**GDA, Guanine deaminase, Homo sapiens (entries 1 to 164 of 328)**

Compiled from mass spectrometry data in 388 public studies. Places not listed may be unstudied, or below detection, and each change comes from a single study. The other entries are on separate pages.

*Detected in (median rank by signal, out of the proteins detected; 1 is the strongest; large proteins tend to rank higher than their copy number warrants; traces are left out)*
hippocampal graft (Homo sapiens with Mus musculus) [#130 of 7600 (1 study)]
premotor cortex [#140 of 3700 (1 study)]
dorsolateral prefrontal cortex [#120 of 2800 (1 study)]
cervical squamous cell carcinoma cells [#190 of 6300 (1 study)]
frontal cortex [#160 of 3500 (6 studies, 130 to 390)]
cerebral cortex [#200 of 5500 (5 studies, 120 to 430)]
entorhinal cortex [#190 of 4800 (1 study)]
LS1034 cells [#240 of 7900 (1 study)]
perirhinal cortex [#200 of 4900 (1 study)]
OE19 cells [#170 of 3200 (1 study)]
jejunal enterocytes [#230 of 6200 (1 study)]
SNU-C5 cells (Homo sapiens with Escherichia coli) [#280 of 9100 (1 study)]
SNU-C5 cells [#270 of 8000 (1 study)]
amygdala [#140 of 1700 (1 study)]
endometrial organoids [#120 of 1100 (1 study)]
CA1 region of hippocampus [#270 of 5300 (1 study)]
hippocampus [#260 of 4100 (4 studies, 250 to 380)]
jejunal mucosa [#330 of 6400 (1 study)]
temporal lobe [#260 of 3800 (1 study)]
olfactory bulb [#260 of 3000 (2 studies, 170 to 350)]
prefrontal cortex [#210 of 1600 (3 studies, 90 to 440)]
white matter [#270 of 2600 (5 studies, 210 to 550)]
brain [#340 of 3800 (7 studies, 200 to 1600)]
kidney tubulointerstitium [#470 of 6800 (1 study)]
meninges [#290 of 2400 (1 study)]
maternal-fetal contact region [#210 of 1200 (1 study)]
pancreatic cancer cell lines [#380 of 3500 (1 study)]
intestinal organoid monolayers (Homo sapiens with microbial community) [#540 of 6300 (1 study)]
SU.86.86 cells [#600 of 7900 (1 study)]
dentate gyrus [#520 of 4900 (1 study)]
EGI-1 cells [#560 of 5800 (1 study)]
SiHa cells (Homo sapiens with Human papillomavirus type 16) [#470 of 3900 (1 study)]
tubulointerstitium [#280 of 1300 (1 study)]
HPAC cells [#390 of 2400 (3 studies, 290 to 670)]
skin epidermis [#130 of 240 (1 study)]
middle temporal gyrus [#480 of 3200 (1 study)]
LM3 cells [#620 of 5300 (1 study)]
kidney [#440 of 2500 (9 studies, middle half 390 to 530)]
primary hepatocytes [#650 of 4900 (3 studies, 640 to 670)]
liver [#630 of 4700 (21 studies, middle half 500 to 870)]
bile [#420 of 2000 (2 studies, 310 to 530)]
hepatocytes [#560 of 3500 (7 studies, 480 to 1000)]
intestine [#450 of 2200 (1 study)]
kidney cortex [#670 of 4600 (2 studies, 500 to 850)]
colorectal cancer organoids [#780 of 6200 (3 studies, 550 to 3200)]
HCCLM3 cells [#760 of 5800 (1 study)]
ileum [#600 of 3500 (1 study)]
kidney tubules [#720 of 5000 (1 study)]
parietal cortex [#630 of 3700 (1 study)]
intestinal epithelial cell monolayers [#790 of 5500 (1 study)]
sensorimotor cortex [#610 of 3200 (1 study)]
SW1990 cells [#900 of 7000 (1 study)]
substantia nigra [#620 of 3200 (4 studies, 360 to 880)]
Capan-2 cells [#660 of 3600 (2 studies, 470 to 850)]
RMG-1 cells [#560 of 2500 (1 study)]
occipital cortex [#700 of 3800 (1 study)]
pancreatic islets [#820 of 5200 (2 studies, 320 to 1300)]
cerebrospinal fluid [#330 of 860 (21 studies, middle half 280 to 480)]
RT-112 cells [#590 of 2600 (1 study)]
ileal surface epithelium [#380 of 1100 (1 study)]
Caki-1 cells [#410 of 1200 (1 study)]
nasal epithelium ALI culture [#770 of 4300 (1 study)]
SUIT-2 cells [#560 of 2300 (2 studies, 450 to 680)]
low-grade serous ovarian cancer cells [#680 of 3400 (1 study)]
SK-OV-3 cells [#790 of 4400 (4 studies, 440 to 1300)]
renal proximal tubular epithelial cells [#1100 of 7500 (1 study)]
LS180 cells [#1300 of 11000 (1 study)]
renal proximal tubular epithelial cells (Homo sapiens with BK polyomavirus) [#1100 of 7500 (1 study)]
nasal epithelium ALI culture (Homo sapiens with Severe acute respiratory syndrome coronavirus 2) [#820 of 4300 (1 study)]
SUIT-2.028 cells [#520 of 1700 (1 study)]
NCM460 cells [#480 of 1300 (1 study)]
stratum corneum [#560 of 1800 (2 studies, 79 to 1000)]
SKOV3-IP1 cells [#1000 of 6300 (1 study)]
AsPC-1 cells [#840 of 4000 (3 studies, 690 to 1100)]
UMRC-2 cells [#650 of 2400 (1 study)]
motor cortex [#750 of 3000 (1 study)]
HPAF-II cells [#710 of 2700 (3 studies, 380 to 890)]
Huh1 cells [#1100 of 5900 (2 studies, 750 to 1400)]
liver spheroids [#1100 of 5900 (1 study)]
colon cancer cells [#1100 of 6100 (1 study)]
jejunal enteroids [#1200 of 6700 (1 study)]
ovarian carcinoma [#990 of 4400 (1 study)]
IGROV1 cells [#1100 of 5200 (1 study)]
Panc 10.05 cells [#1100 of 5500 (1 study)]
NIH:OVCAR-3 cells [#1100 of 4900 (1 study)]
SCC13 cells [#1000 of 4400 (1 study)]
cortical organoids [#1100 of 5400 (2 studies, 1100 to 1200)]
bone marrow stromal stem cells [#970 of 3700 (1 study)]
enteroids [#1300 of 6300 (1 study)]
HCT116 cells [#1200 of 5900 (26 studies, middle half 1000 to 1600)]
temporal cortex [#1100 of 4800 (2 studies, 1000 to 1200)]
hepatocyte spheroids [#920 of 3200 (3 studies, 680 to 950)]
high-grade glioma [#1100 of 4600 (1 study)]
feces [#410 of 610 (1 study)]
H4 neuroglioma cells [#990 of 3500 (1 study)]
ovarian clear cell carcinoma cells [#1300 of 6100 (1 study)]
H460 cells [#940 of 3000 (1 study)]
KM12SM cells [#1400 of 6700 (1 study)]
DLD-1 cells [#1200 of 4600 (7 studies, 650 to 3400)]
skeletal muscle fibers [#1000 of 3200 (1 study)]
metastatic pancreatic ductal adenocarcinoma tumor [#1500 of 7000 (1 study)]
OVCAR-8 cells [#1200 of 4400 (2 studies, 910 to 1500)]
small intestine epithelium [#540 of 890 (1 study)]
neuroblastoma cells [#530 of 800 (1 study)]
Ishikawa cells [#1200 of 3900 (1 study)]
OVSAHO cells [#1300 of 5000 (1 study)]
HT-29 cells [#1800 of 8300 (4 studies, 1500 to 2700)]
A375 cells [#1600 of 6000 (9 studies, middle half 1400 to 2000)]
CFPAC-1 cells [#960 of 2200 (2 studies, 860 to 1100)]
glioblastoma [#1700 of 6400 (3 studies, 790 to 6000)]
epidermis [#670 of 1000 (1 study)]
brainstem [#1300 of 4000 (1 study)]
duodenum [#810 of 1500 (1 study)]
ovarian tumor [#1700 of 6400 (1 study)]
air-liquid interface bronchial epithelial cultures (Homo sapiens with Rhinovirus C) [#930 of 1900 (1 study)]
OKF6/TERT1 cells [#1400 of 4100 (1 study)]
A375R cells [#1600 of 5600 (1 study)]
HepaRG cells [#1100 of 2400 (1 study)]
Caco-2 cells (Homo sapiens with Severe acute respiratory syndrome coronavirus 2) [#1600 of 5200 (3 studies, 1500 to 5100)]
Caco-2 cells [#1600 of 5200 (5 studies, 1000 to 5100)]
SW1463 cells [#2100 of 8600 (1 study)]
Calu-3 cells (Homo sapiens with Severe acute respiratory syndrome coronavirus 2) [#2000 of 7400 (3 studies, 1200 to 4900)]
H1944 cells [#1200 of 2700 (1 study)]
gastric cancer cell lines [#2000 of 7500 (1 study)]
MelJuso cells [#1400 of 3400 (1 study)]
organotypic epidermis [#1900 of 6700 (1 study)]
terminal ileum [#940 of 1500 (1 study)]
pancreatic tumor epithelium [#1400 of 3200 (1 study)]
patient-derived tumoroids [#2000 of 6600 (1 study)]
QH cells [#1500 of 3500 (1 study)]
22Rv1 cells [#1900 of 5000 (2 studies, 370 to 3400)]
pancreas [#2100 of 6300 (2 studies, 1200 to 3000)]
AGS cells [#1900 of 5300 (3 studies, 1800 to 4000)]
tumor [#2100 of 6200 (1 study)]
choroid plexus organoids [#2100 of 6300 (1 study)]
A431 cells [#2400 of 7900 (3 studies, 1500 to 2700)]
1BR3-hTERT cells [#2300 of 7400 (1 study)]
soleus muscle [#2100 of 5800 (1 study)]
liver metastasis [#2300 of 7000 (1 study)]
pancreatic neuroendocrine neoplasm [#2300 of 7000 (1 study)]
SW480 cells [#2500 of 7900 (5 studies, 1200 to 3300)]
SUM159PT cells [#2100 of 5500 (3 studies, 1100 to 2300)]
pancreatic stroma [#2100 of 5300 (1 study)]
uterine fluid [#1400 of 2400 (1 study)]
kidney tubular epithelial cells [#2700 of 9200 (1 study)]
urinary bladder [#1600 of 3100 (2 studies, 890 to 2300)]
epidermis of skin equivalent [#1700 of 3700 (1 study)]
KM12L4a cells [#2200 of 5600 (1 study)]
GP2d cells [#2300 of 6200 (1 study)]
SCaBER cells [#2100 of 5400 (1 study)]
urine [#1400 of 2200 (3 studies, 1200 to 1400)]
MCF10A cells [#2600 of 7300 (2 studies, 2500 to 2600)]
NCI-H1650 cells [#1700 of 3300 (1 study)]
Merkel cell carcinoma xenograft tumor (Homo sapiens with Mus musculus) [#3100 of 11000 (1 study)]
A-498 cells [#2600 of 7400 (1 study)]
low-grade serous ovarian carcinoma cell lines [#2300 of 5500 (1 study)]
medulla oblongata [#1700 of 2900 (1 study)]
MDA-MB-468 cells [#3000 of 8800 (2 studies, 2300 to 3700)]
glioblastoma tumor [#1800 of 3100 (1 study)]
tear fluid [#1700 of 2800 (2 studies, 1600 to 1800)]
MD55A3 cells [#2800 of 7700 (1 study)]
pancreatic tumor [#3000 of 8200 (2 studies, 1400 to 4600)]
colon [#2200 of 4400 (4 studies, 970 to 4500)]
urothelial tumor cells [#2000 of 3700 (1 study)]